Title: RBP4 (Apolipoprotein D), Cavia porcellus

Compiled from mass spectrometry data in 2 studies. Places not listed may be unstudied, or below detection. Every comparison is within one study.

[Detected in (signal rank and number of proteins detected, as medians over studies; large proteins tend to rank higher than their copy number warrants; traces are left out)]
  choroid; #2500 of 6700 (1 study)
  sclera; #2500 of 6100 (1 study)

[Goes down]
  aortic constriction plus isoproterenol heart failure vs sham control [left ventricle free wall of guinea pig hearts]: 2.2× (n=4)